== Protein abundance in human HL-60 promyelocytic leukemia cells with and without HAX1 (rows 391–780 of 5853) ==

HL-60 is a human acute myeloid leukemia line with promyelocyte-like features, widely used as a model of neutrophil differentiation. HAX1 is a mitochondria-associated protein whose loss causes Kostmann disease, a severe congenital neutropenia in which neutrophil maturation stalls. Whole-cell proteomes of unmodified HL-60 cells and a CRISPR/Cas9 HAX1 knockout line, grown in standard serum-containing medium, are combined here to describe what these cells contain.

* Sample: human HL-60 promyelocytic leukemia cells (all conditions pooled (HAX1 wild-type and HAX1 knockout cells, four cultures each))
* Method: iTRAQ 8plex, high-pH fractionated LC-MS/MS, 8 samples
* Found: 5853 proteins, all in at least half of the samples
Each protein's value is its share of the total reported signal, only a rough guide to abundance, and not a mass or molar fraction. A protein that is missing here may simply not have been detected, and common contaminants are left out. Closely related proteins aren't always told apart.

391. Phosphatidylinositol 3,4,5-trisphosphate 5-phosphatase 1 (INPP5D): 510 ppm
392. 26S proteasome non-ATPase regulatory subunit 3 (PSMD3): 510 ppm
393. Small ribosomal subunit protein uS15 (RPS13): 510 ppm
394. Peptidyl-prolyl cis-trans isomerase B (PPIB): 510 ppm
395. Cullin-1 (CUL1): 510 ppm
396. Large ribosomal subunit protein eL8 (RPL7A): 510 ppm
397. Serine/threonine-protein phosphatase 2A 65 kDa regulatory subunit A alpha isoform (PPP2R1A): 510 ppm
398. NADH-ubiquinone oxidoreductase 75 kDa subunit, mitochondrial (NDUFS1): 500 ppm
399. Transformation/transcription domain-associated protein (TRRAP): 500 ppm
400. 26S proteasome non-ATPase regulatory subunit 12 (PSMD12): 500 ppm
401. H/ACA ribonucleoprotein complex subunit DKC1 (DKC1): 500 ppm
402. Obg-like ATPase 1 (OLA1): 500 ppm
403. RRP12-like protein (RRP12): 500 ppm
404. Cold shock domain-containing protein E1 (CSDE1): 500 ppm
405. Dedicator of cytokinesis protein 8 (DOCK8): 500 ppm
406. Heat shock 70 kDa protein 4L (HSPA4L): 490 ppm
407. RNA-binding protein FUS (FUS): 490 ppm
408. Centromere protein F (CENPF): 490 ppm
409. Phosphopentomutase (PGM2): 490 ppm
410. Eukaryotic translation initiation factor 3 subunit E (EIF3E): 490 ppm
411. Protein arginine N-methyltransferase 5 (PRMT5): 490 ppm
412. GTPase-activating protein and VPS9 domain-containing protein 1 (GAPVD1): 490 ppm
413. Pseudouridylate synthase 7 homolog (PUS7): 490 ppm
414. DNA-directed RNA polymerase II subunit RPB2 (POLR2B): 490 ppm
415. Lysine-specific histone demethylase 1A (KDM1A): 490 ppm
416. Clustered mitochondria protein homolog (CLUH): 490 ppm
417. Annexin A2 (ANXA2/ANXA2P2): 490 ppm
418. Aconitate hydratase, mitochondrial (ACO2): 490 ppm
419. Adenylyl cyclase-associated protein 1 (CAP1): 490 ppm
420. DNA-directed RNA polymerase I subunit RPA1 (POLR1A): 490 ppm
421. Nardilysin (NRDC): 490 ppm
422. Spliceosome associated factor 3, U4/U6 recycling protein (SART3): 490 ppm
423. Proteasome subunit alpha type-6 (PSMA6): 480 ppm
424. ATP-dependent RNA helicase DDX18 (DDX18): 480 ppm
425. Apoptotic chromatin condensation inducer in the nucleus (ACIN1): 480 ppm
426. Gelsolin (GSN): 480 ppm
427. Perilipin-3 (PLIN3): 480 ppm
428. Thyroid hormone receptor-associated protein 3 (THRAP3): 480 ppm
429. Dihydrolipoyl dehydrogenase, mitochondrial (DLD): 480 ppm
430. Small ribosomal subunit protein eS17 (RPS17): 480 ppm
431. Tyrosine-protein kinase BTK (BTK): 480 ppm
432. Adenylate kinase 2, mitochondrial (AK2): 480 ppm
433. F-actin-capping protein subunit alpha-1 (CAPZA1): 480 ppm
434. Lon protease homolog, mitochondrial (LONP1): 480 ppm
435. Serine/arginine repetitive matrix protein 2 (SRRM2): 480 ppm
436. Sister chromatid cohesion protein PDS5 homolog B (PDS5B): 480 ppm
437. Insulin-like growth factor 2 mRNA-binding protein 3 (IGF2BP3): 470 ppm
438. RNA-splicing ligase RtcB homolog (RTCB): 470 ppm
439. Zinc finger RNA-binding protein (ZFR): 470 ppm
440. Small ribosomal subunit protein uS8 (RPS15A): 470 ppm
441. Protein RCC2 (RCC2): 470 ppm
442. E3 ubiquitin-protein ligase MYCBP2 (MYCBP2): 470 ppm
443. Large ribosomal subunit protein uL1 (RPL10A): 470 ppm
444. Aminopeptidase B (RNPEP): 470 ppm
445. Serine-threonine kinase receptor-associated protein (STRAP): 470 ppm
446. Ribonucleoside-diphosphate reductase subunit M2 (RRM2): 470 ppm
447. Nucleosome assembly protein 1-like 1 (NAP1L1): 470 ppm
448. Y-box-binding protein 1 (YBX1): 470 ppm
449. Unconventional myosin-Ig (MYO1G): 470 ppm
450. Metastasis-associated protein MTA2 (MTA2): 470 ppm
451. Integrin beta-2 (ITGB2): 470 ppm
452. Bleomycin hydrolase (BLMH): 470 ppm
453. Monofunctional C1-tetrahydrofolate synthase, mitochondrial (MTHFD1L): 470 ppm
454. Eukaryotic translation initiation factor 3 subunit M (EIF3M): 470 ppm
455. F-actin-capping protein subunit beta (CAPZB): 460 ppm
456. Large ribosomal subunit protein uL2 (RPL8): 460 ppm
457. 5'-3' exoribonuclease 2 (XRN2): 460 ppm
458. Large ribosomal subunit protein eL6 (RPL6): 460 ppm
459. Splicing factor U2AF 65 kDa subunit (U2AF2): 460 ppm
460. WD repeat-containing protein 3 (WDR3): 460 ppm
461. Ribosomal RNA processing protein 1 homolog B (RRP1B): 460 ppm
462. DNA-binding protein SATB1 (SATB1): 460 ppm
463. Prolyl endopeptidase (PREP): 460 ppm
464. Protein kinase C delta type (PRKCD): 460 ppm
465. WD repeat and HMG-box DNA-binding protein 1 (WDHD1): 460 ppm
466. ATP-dependent 6-phosphofructokinase, platelet type (PFKP): 460 ppm
467. Tubulin--tyrosine ligase-like protein 12 (TTLL12): 460 ppm
468. Tyrosine-protein kinase CSK (CSK): 460 ppm
469. 14-3-3 protein gamma (YWHAG): 450 ppm
470. Protein ERGIC-53 (LMAN1): 450 ppm
471. Histone deacetylase 1 (HDAC1): 450 ppm
472. E3 ubiquitin-protein ligase HECTD1 (HECTD1): 450 ppm
473. Omega-amidase NIT2 (NIT2): 450 ppm
474. Large ribosomal subunit protein uL5 (RPL11): 450 ppm
475. Heterogeneous nuclear ribonucleoprotein H3 (HNRNPH3): 450 ppm
476. Dynein axonemal assembly factor 5 (DNAAF5): 450 ppm
477. Phenylalanine--tRNA ligase alpha subunit (FARSA): 450 ppm
478. RNA-binding protein Raly (RALY): 450 ppm
479. Alkyldihydroxyacetonephosphate synthase, peroxisomal (AGPS): 450 ppm
480. Regulator of chromosome condensation (RCC1): 450 ppm
481. Signal recognition particle receptor subunit alpha (SRPRA): 450 ppm
482. Fumarate hydratase, mitochondrial (FH): 450 ppm
483. Non-selective voltage-gated ion channel VDAC1 (VDAC1): 450 ppm
484. 26S proteasome regulatory subunit 4 (PSMC1): 440 ppm
485. Kinesin-like protein KIF11 (KIF11): 440 ppm
486. Sorting and assembly machinery component 50 homolog (SAMM50): 440 ppm
487. Annexin A1 (ANXA1): 440 ppm
488. Proteasome subunit alpha type-7 (PSMA7): 440 ppm
489. 26S proteasome regulatory subunit 10B (PSMC6): 440 ppm
490. Cysteine--tRNA ligase, cytoplasmic (CARS1): 440 ppm
491. Guanine nucleotide-binding protein-like 3-like protein (GNL3L): 440 ppm
492. Peptidyl-prolyl cis-trans isomerase FKBP5 (FKBP5): 440 ppm
493. Ataxin-10 (ATXN10): 440 ppm
494. Lymphoid-specific helicase (HELLS): 440 ppm
495. Far upstream element-binding protein 3 (FUBP3): 440 ppm
496. Transcription factor BTF3 (BTF3): 440 ppm
497. 10 kDa heat shock protein, mitochondrial (HSPE1): 440 ppm
498. Adenylosuccinate lyase (ADSL): 440 ppm
499. Pre-mRNA-processing factor 19 (PRPF19): 430 ppm
500. Nucleolar protein 6 (NOL6): 430 ppm
501. Nuclear pore complex protein Nup50 (NUP50): 430 ppm
502. Methylosome subunit pICln (CLNS1A): 430 ppm
503. Polyribonucleotide nucleotidyltransferase 1, mitochondrial (PNPT1): 430 ppm
504. Dolichyl-diphosphooligosaccharide--protein glycosyltransferase subunit STT3A (STT3A): 430 ppm
505. Polypeptide N-acetylgalactosaminyltransferase 2 (GALNT2): 430 ppm
506. Cytosolic non-specific dipeptidase (CNDP2): 430 ppm
507. Elongator complex protein 1 (ELP1): 430 ppm
508. Nucleolar protein 56 (NOP56): 430 ppm
509. Cysteine and histidine-rich domain-containing protein 1 (CHORDC1): 430 ppm
510. Prohibitin 1 (PHB1): 430 ppm
511. Leucine-rich repeat flightless-interacting protein 1 (LRRFIP1): 430 ppm
512. Importin subunit alpha-1 (KPNA2): 430 ppm
513. Protein unc-13 homolog D (UNC13D): 420 ppm
514. Glutaminase kidney isoform, mitochondrial (GLS): 420 ppm
515. Probable ATP-dependent RNA helicase DDX6 (DDX6): 420 ppm
516. 26S proteasome non-ATPase regulatory subunit 13 (PSMD13): 420 ppm
517. Nucleoporin NUP188 (NUP188): 420 ppm
518. GTP-binding nuclear protein Ran (RAN): 420 ppm
519. Pescadillo homolog (PES1): 420 ppm
520. Vesicle-associated membrane protein-associated protein A (VAPA): 420 ppm
521. Phosphoribosylformylglycinamidine synthase (PFAS): 420 ppm
522. Thioredoxin domain-containing protein 5 (TXNDC5): 420 ppm
523. Xaa-Pro aminopeptidase 1 (XPNPEP1): 420 ppm
524. Small ribosomal subunit protein eS8 (RPS8): 420 ppm
525. Nucleolar pre-ribosomal-associated protein 1 (URB1): 420 ppm
526. Nuclear pore complex protein Nup133 (NUP133): 420 ppm
527. Eukaryotic translation initiation factor 5A-1 (EIF5A/EIF5AL1): 420 ppm
528. E3 ubiquitin-protein ligase UHRF1 (UHRF1): 420 ppm
529. S-adenosylmethionine synthase isoform type-2 (MAT2A): 410 ppm
530. Serine/threonine-protein kinase 26 (STK26): 410 ppm
531. Proteasome subunit alpha type-5 (PSMA5): 410 ppm
532. Kinesin-1 heavy chain (KIF5B): 410 ppm
533. U4/U6 small nuclear ribonucleoprotein Prp31 (PRPF31): 410 ppm
534. Protein 4.1 (EPB41): 410 ppm
535. Treacle protein (TCOF1): 410 ppm
536. Serine/threonine-protein phosphatase 5 (PPP5C): 410 ppm
537. Exosome complex component 10 (EXOSC10): 410 ppm
538. Small nuclear ribonucleoprotein Sm D2 (SNRPD2): 410 ppm
539. SUMO-activating enzyme subunit 1 (SAE1): 410 ppm
540. Core histone macro-H2A.1 (MACROH2A1): 410 ppm
541. Small ribosomal subunit protein eS12 (RPS12): 410 ppm
542. Thioredoxin-like protein 1 (TXNL1): 410 ppm
543. Replication protein A 70 kDa DNA-binding subunit (RPA1): 410 ppm
544. mRNA turnover protein 4 homolog (MRTO4): 410 ppm
545. Protein transport protein Sec31A (SEC31A): 410 ppm
546. Glucosidase 2 subunit beta (PRKCSH): 410 ppm
547. Histidine--tRNA ligase, cytoplasmic (HARS1): 410 ppm
548. Protein strawberry notch homolog 1 (SBNO1): 410 ppm
549. UDP-N-acetylglucosamine--peptide N-acetylglucosaminyltransferase 110 kDa subunit (OGT): 410 ppm
550. Pre-mRNA-processing factor 6 (PRPF6): 410 ppm
551. Serine/threonine-protein phosphatase PP1-alpha catalytic subunit (PPP1CA): 410 ppm
552. Ubiquitin carboxyl-terminal hydrolase 24 (USP24): 410 ppm
553. Receptor-type tyrosine-protein phosphatase C (PTPRC): 410 ppm
554. Nucleolar protein 58 (NOP58): 410 ppm
555. Small ribosomal subunit protein uS4 (RPS9): 410 ppm
556. Isoleucine--tRNA ligase, mitochondrial (IARS2): 400 ppm
557. Dynamin-2 (DNM2): 400 ppm
558. Acylamino-acid-releasing enzyme (APEH): 400 ppm
559. Eukaryotic translation initiation factor 3 subunit H (EIF3H): 400 ppm
560. Phenylalanine--tRNA ligase beta subunit (FARSB): 400 ppm
561. Thioredoxin reductase 1, cytoplasmic (TXNRD1): 400 ppm
562. Microtubule-associated protein 4 (MAP4): 400 ppm
563. Cleavage and polyadenylation specificity factor subunit 1 (CPSF1): 400 ppm
564. Activated RNA polymerase II transcriptional coactivator p15 (SUB1): 400 ppm
565. Gamma-tubulin complex component 3 (TUBGCP3): 400 ppm
566. ATP-binding cassette sub-family F member 2 (ABCF2): 400 ppm
567. Complement component 1 Q subcomponent-binding protein, mitochondrial (C1QBP): 400 ppm
568. Hematopoietic lineage cell-specific protein (HCLS1): 400 ppm
569. Death-inducer obliterator 1 (DIDO1): 400 ppm
570. L-aminoadipate-semialdehyde dehydrogenase-phosphopantetheinyl transferase (AASDHPPT): 400 ppm
571. Aspartate aminotransferase, mitochondrial (GOT2): 400 ppm
572. Eukaryotic peptide chain release factor subunit 1 (ETF1): 400 ppm
573. E3 ubiquitin/ISG15 ligase TRIM25 (TRIM25): 400 ppm
574. Peroxisomal multifunctional enzyme type 2 (HSD17B4): 400 ppm
575. Ras-related protein Rab-7a (RAB7A): 400 ppm
576. Protein DEK (DEK): 400 ppm
577. Myosin regulatory light chain 12A (MYL12A/MYL12B/MYL9): 400 ppm
578. Acidic leucine-rich nuclear phosphoprotein 32 family member A (ANP32A): 390 ppm
579. 14-3-3 protein zeta/delta (YWHAZ): 390 ppm
580. Rho GDP-dissociation inhibitor 1 (ARHGDIA): 390 ppm
581. Sodium/potassium-transporting ATPase subunit beta-3 (ATP1B3): 390 ppm
582. Leucine-rich repeat-containing protein 59 (LRRC59): 390 ppm
583. Ubiquitin-like modifier-activating enzyme 6 (UBA6): 390 ppm
584. Pre-mRNA-processing factor 40 homolog A (PRPF40A): 390 ppm
585. UV excision repair protein RAD23 homolog B (RAD23B): 390 ppm
586. Transport and Golgi organization protein 1 homolog (MIA3): 390 ppm
587. Spermidine synthase (SRM): 390 ppm
588. Succinate dehydrogenase [ubiquinone] flavoprotein subunit, mitochondrial (SDHA): 390 ppm
589. UTP--glucose-1-phosphate uridylyltransferase (UGP2): 390 ppm
590. Deoxynucleoside triphosphate triphosphohydrolase SAMHD1 (SAMHD1): 390 ppm
591. Importin-4 (IPO4): 390 ppm
592. Large ribosomal subunit protein uL13 (RPL13A): 390 ppm
593. Pumilio homolog 3 (PUM3): 390 ppm
594. THO complex subunit 2 (THOC2): 390 ppm
595. Small ribosomal subunit protein uS17 (RPS11): 390 ppm
596. Guanine nucleotide-binding protein G(I)/G(S)/G(T) subunit beta-1 (GNB1): 380 ppm
597. Glutathione S-transferase omega-1 (GSTO1): 380 ppm
598. 1-phosphatidylinositol 4,5-bisphosphate phosphodiesterase gamma-2 (PLCG2): 380 ppm
599. ATPase family AAA domain-containing protein 3A (ATAD3A): 380 ppm
600. Parkinson disease protein 7 (PARK7): 380 ppm
601. Guanine nucleotide-binding protein G(i) subunit alpha-2 (GNAI2): 380 ppm
602. Aminoacyl tRNA synthase complex-interacting multifunctional protein 1 (AIMP1): 380 ppm
603. Actin-like protein 6A (ACTL6A): 380 ppm
604. Mitochondrial import receptor subunit TOM70 (TOMM70): 380 ppm
605. Mitochondrial-processing peptidase subunit alpha (PMPCA): 380 ppm
606. Large ribosomal subunit protein uL16 (RPL10/RPL10L): 380 ppm
607. Unconventional myosin-If (MYO1F): 380 ppm
608. CLIP-associating protein 2 (CLASP2): 380 ppm
609. Nucleolar transcription factor 1 (UBTF): 380 ppm
610. DnaJ homolog subfamily A member 1 (DNAJA1): 380 ppm
611. 26S proteasome non-ATPase regulatory subunit 6 (PSMD6): 380 ppm
612. Activity-dependent neuroprotector homeobox protein (ADNP): 380 ppm
613. Mitochondrial import receptor subunit TOM40 homolog (TOMM40): 380 ppm
614. RNA-binding protein 28 (RBM28): 370 ppm
615. Solute carrier family 25 member 3 (SLC25A3): 370 ppm
616. EH domain-containing protein 1 (EHD1): 370 ppm
617. Annexin A5 (ANXA5): 370 ppm
618. ATP synthase peripheral stalk subunit d, mitochondrial (ATP5PD): 370 ppm
619. ATP-dependent DNA helicase Q1 (RECQL): 370 ppm
620. General vesicular transport factor p115 (USO1): 370 ppm
621. Tropomyosin alpha-3 chain (TPM3): 370 ppm
622. Twinfilin-2 (TWF2): 370 ppm
623. Sulfide:quinone oxidoreductase, mitochondrial (SQOR): 370 ppm
624. Chromobox protein homolog 3 (CBX3): 370 ppm
625. Extended synaptotagmin-2 (ESYT2): 370 ppm
626. Coatomer subunit gamma-1 (COPG1): 370 ppm
627. Cleavage and polyadenylation specificity factor subunit 3 (CPSF3): 370 ppm
628. Deoxyuridine 5'-triphosphate nucleotidohydrolase, mitochondrial (DUT): 370 ppm
629. Exportin-T (XPOT): 370 ppm
630. Pre-mRNA-splicing factor SYF1 (XAB2): 370 ppm
631. General transcription factor 3C polypeptide 1 (GTF3C1): 370 ppm
632. Eukaryotic translation initiation factor 3 subunit F (EIF3F): 370 ppm
633. Coactosin-like protein (COTL1): 370 ppm
634. Heterogeneous nuclear ribonucleoprotein A0 (HNRNPA0): 370 ppm
635. Ubiquitin carboxyl-terminal hydrolase 5 (USP5): 370 ppm
636. GTP-binding protein 4 (GTPBP4): 370 ppm
637. Carnitine O-palmitoyltransferase 1, liver isoform (CPT1A): 370 ppm
638. Protein unc-45 homolog A (UNC45A): 370 ppm
639. Mitotic checkpoint protein BUB3 (BUB3): 370 ppm
640. Phosphatidylinositol transfer protein beta isoform (PITPNB): 370 ppm
641. Cytosolic acyl coenzyme A thioester hydrolase (ACOT7): 370 ppm
642. Integrator complex assembly factor BRAT1 (BRAT1): 360 ppm
643. Ribosome-binding protein 1 (RRBP1): 360 ppm
644. Cullin-4A (CUL4A): 360 ppm
645. RNA-binding protein 26 (RBM26): 360 ppm
646. Acetyl-CoA acetyltransferase, mitochondrial (ACAT1): 360 ppm
647. Adenosine kinase (ADK): 360 ppm
648. Ubiquitin carboxyl-terminal hydrolase 10 (USP10): 360 ppm
649. Protein polybromo-1 (PBRM1): 360 ppm
650. Splicing factor 1 (SF1): 360 ppm
651. Tyrosine-protein phosphatase non-receptor type 6 (PTPN6): 360 ppm
652. Pre-mRNA-splicing factor ATP-dependent RNA helicase DHX16 (DHX16): 360 ppm
653. DNA ligase 1 (LIG1): 360 ppm
654. Ubiquitin carboxyl-terminal hydrolase 15 (USP15): 360 ppm
655. Ubiquitin-associated protein 2-like (UBAP2L): 360 ppm
656. Nuclear pore complex protein Nup107 (NUP107): 360 ppm
657. NADPH--cytochrome P450 reductase (POR): 360 ppm
658. Putative RNA-binding protein Luc7-like 2 (LUC7L2): 360 ppm
659. Ribosomal L1 domain-containing protein 1 (RSL1D1): 360 ppm
660. Integrator complex subunit 1 (INTS1): 360 ppm
661. Protein SEC13 homolog (SEC13): 360 ppm
662. Ribosome biogenesis protein BOP1 (BOP1): 360 ppm
663. Ras-related protein Rab-14 (RAB14): 360 ppm
664. Dihydrolipoyllysine-residue acetyltransferase component of pyruvate dehydrogenase complex, mitochondrial (DLAT): 360 ppm
665. Zyxin (ZYX): 360 ppm
666. Isocitrate dehydrogenase [NADP] cytoplasmic (IDH1): 360 ppm
667. RNA-binding motif protein, X chromosome (RBMX): 360 ppm
668. Cyclin-dependent kinase 1 (CDK1): 360 ppm
669. AT-rich interactive domain-containing protein 1A (ARID1A): 350 ppm
670. Eukaryotic translation initiation factor 2 subunit 3 (EIF2S3/EIF2S3B): 350 ppm
671. Pericentriolar material 1 protein (PCM1): 350 ppm
672. Nucleolar protein 11 (NOL11): 350 ppm
673. Fanconi anemia group I protein (FANCI): 350 ppm
674. Peroxiredoxin-6 (PRDX6): 350 ppm
675. Dual E2 ubiquitin-conjugating enzyme/E3 ubiquitin-protein ligase BIRC6 (BIRC6): 350 ppm
676. Mediator of DNA damage checkpoint protein 1 (MDC1): 350 ppm
677. RNA polymerase II-associated protein 3 (RPAP3): 350 ppm
678. DNA ligase 3 (LIG3): 350 ppm
679. Mitochondrial import inner membrane translocase subunit TIM44 (TIMM44): 350 ppm
680. 3-hydroxyacyl-CoA dehydrogenase type-2 (HSD17B10): 350 ppm
681. NAD-dependent malic enzyme, mitochondrial (ME2): 350 ppm
682. Protein SON (SON): 350 ppm
683. Small ribosomal subunit protein eS19 (RPS19): 350 ppm
684. HBS1-like protein (HBS1L): 350 ppm
685. Ribosomal protein S6 kinase alpha-1 (RPS6KA1): 350 ppm
686. Nucleolar complex protein 3 homolog (NOC3L): 350 ppm
687. Serine/threonine-protein kinase PLK1 (PLK1): 350 ppm
688. E3 ubiquitin-protein ligase TRIP12 (TRIP12): 350 ppm
689. Large ribosomal subunit protein eL24 (RPL24): 350 ppm
690. Ataxin-2-like protein (ATXN2L): 350 ppm
691. Guanine nucleotide-binding protein-like 3 (GNL3): 350 ppm
692. Condensin complex subunit 3 (NCAPG): 350 ppm
693. Nucleolar and coiled-body phosphoprotein 1 (NOLC1): 350 ppm
694. Uridine 5'-monophosphate synthase (UMPS): 350 ppm
695. Tropomodulin-3 (TMOD3): 350 ppm
696. Small ribosomal subunit protein eS6 (RPS6): 350 ppm
697. WD repeat-containing protein 36 (WDR36): 350 ppm
698. Protein phosphatase 1 regulatory subunit 12A (PPP1R12A): 350 ppm
699. Vesicle-fusing ATPase (NSF): 340 ppm
700. COP9 signalosome complex subunit 4 (COPS4): 340 ppm
701. Nuclear pore complex protein Nup160 (NUP160): 340 ppm
702. RNA-binding protein RO60 (RO60): 340 ppm
703. Ras-related protein Rab-5C (RAB5C): 340 ppm
704. AP-3 complex subunit beta-1 (AP3B1): 340 ppm
705. Cleavage and polyadenylation specificity factor subunit 5 (NUDT21): 340 ppm
706. Coronin-7 (CORO7): 340 ppm
707. Vacuolar protein sorting-associated protein 35 (VPS35): 340 ppm
708. Scaffold attachment factor B1 (SAFB): 340 ppm
709. V-type proton ATPase catalytic subunit A (ATP6V1A): 340 ppm
710. Parafibromin (CDC73): 340 ppm
711. PCI domain-containing protein 2 (PCID2): 340 ppm
712. Serine/threonine-protein phosphatase 6 regulatory subunit 3 (PPP6R3): 340 ppm
713. Cytochrome b-c1 complex subunit 2, mitochondrial (UQCRC2): 340 ppm
714. S-phase kinase-associated protein 1 (SKP1): 340 ppm
715. Proteasome subunit alpha type-1 (PSMA1): 340 ppm
716. Small ribosomal subunit protein uS7 (RPS5): 340 ppm
717. Lysine-specific demethylase 2A (KDM2A): 340 ppm
718. ATP-dependent clpX-like chaperone, mitochondrial (CLPX): 340 ppm
719. THO complex subunit 1 (THOC1): 340 ppm
720. Annexin A7 (ANXA7): 340 ppm
721. Serine/threonine-protein kinase mTOR (MTOR): 340 ppm
722. CCAAT/enhancer-binding protein zeta (CEBPZ): 340 ppm
723. Amino acid transporter heavy chain SLC3A2 (SLC3A2): 340 ppm
724. Isocitrate dehydrogenase [NADP], mitochondrial (IDH2): 340 ppm
725. Histone H2B type 2-E (H2BC21/H2BC3/H2BC17/…): 340 ppm
726. Kinesin-like protein KIF2C (KIF2C): 340 ppm
727. Large ribosomal subunit protein P2 (RPLP2): 340 ppm
728. Rho-associated protein kinase 1 (ROCK1): 340 ppm
729. AP-1 complex subunit gamma-1 (AP1G1): 340 ppm
730. Ribonucleoprotein PTB-binding 1 (RAVER1): 340 ppm
731. Signal recognition particle subunit SRP68 (SRP68): 330 ppm
732. Protein ELYS (AHCTF1): 330 ppm
733. Tryptophan--tRNA ligase, cytoplasmic (WARS1): 330 ppm
734. Proteasome subunit alpha type-3 (PSMA3): 330 ppm
735. Cytoplasmic dynein 1 light intermediate chain 1 (DYNC1LI1): 330 ppm
736. Nucleosome assembly protein 1-like 4 (NAP1L4): 330 ppm
737. Dynactin subunit 1 (DCTN1): 330 ppm
738. Large ribosomal subunit protein eL15 (RPL15): 330 ppm
739. Malate dehydrogenase, cytoplasmic (MDH1): 330 ppm
740. Electron transfer flavoprotein subunit beta (ETFB): 330 ppm
741. Mitochondrial inner membrane m-AAA protease component AFG3L2 (AFG3L2): 330 ppm
742. V-type proton ATPase subunit B, brain isoform (ATP6V1B2): 330 ppm
743. Ras GTPase-activating protein 3 (RASA3): 330 ppm
744. Bcl-2-associated transcription factor 1 (BCLAF1): 330 ppm
745. Serine/threonine-protein phosphatase 2A catalytic subunit alpha isoform (PPP2CA): 330 ppm
746. Condensin complex subunit 2 (NCAPH): 330 ppm
747. ADP-ribosylation factor 4 (ARF4): 330 ppm
748. Large ribosomal subunit protein eL13 (RPL13): 330 ppm
749. Electrogenic aspartate/glutamate antiporter SLC25A13, mitochondrial (SLC25A13): 330 ppm
750. Paired amphipathic helix protein Sin3a (SIN3A): 330 ppm
751. Hsc70-interacting protein (ST13/ST13P5/ST13P4): 330 ppm
752. Ankyrin repeat and KH domain-containing protein 1 (ANKHD1): 330 ppm
753. LIM and SH3 domain protein 1 (LASP1): 330 ppm
754. Rab3 GTPase-activating protein non-catalytic subunit (RAB3GAP2): 330 ppm
755. Apoptosis-inducing factor 1, mitochondrial (AIFM1): 330 ppm
756. Lactoylglutathione lyase (GLO1): 330 ppm
757. ATP-dependent 6-phosphofructokinase, liver type (PFKL): 330 ppm
758. PHD finger protein 3 (PHF3): 330 ppm
759. Signal transducer and activator of transcription 1-alpha/beta (STAT1): 330 ppm
760. Nuclear cap-binding protein subunit 1 (NCBP1): 330 ppm
761. Bromodomain-containing protein 4 (BRD4): 330 ppm
762. Mini-chromosome maintenance complex-binding protein (MCMBP): 330 ppm
763. Proteasome activator complex subunit 3 (PSME3): 330 ppm
764. U5 small nuclear ribonucleoprotein 40 kDa protein (SNRNP40): 330 ppm
765. Ribosome biogenesis protein WDR12 (WDR12): 330 ppm
766. Complex I assembly factor ACAD9, mitochondrial (ACAD9): 330 ppm
767. Actin-related protein 2/3 complex subunit 1B (ARPC1B): 320 ppm
768. Protein-L-isoaspartate(D-aspartate) O-methyltransferase (PCMT1): 320 ppm
769. Signal recognition particle subunit SRP54 (SRP54): 320 ppm
770. Transcriptional repressor p66-alpha (GATAD2A): 320 ppm
771. Large ribosomal subunit protein eL18 (RPL18): 320 ppm
772. Serine/threonine-protein phosphatase 2A 56 kDa regulatory subunit delta isoform (PPP2R5D): 320 ppm
773. Early endosome antigen 1 (EEA1): 320 ppm
774. Oxysterol-binding protein-related protein 8 (OSBPL8): 320 ppm
775. Splicing factor 3A subunit 3 (SF3A3): 320 ppm
776. Lysosomal alpha-mannosidase (MAN2B1): 320 ppm
777. Ubiquitin-conjugating enzyme E2 L3 (UBE2L3/UBE2L5): 320 ppm
778. AP-3 complex subunit delta-1 (AP3D1): 320 ppm
779. La-related protein 7 (LARP7): 320 ppm
780. Periodic tryptophan protein 2 homolog (PWP2): 320 ppm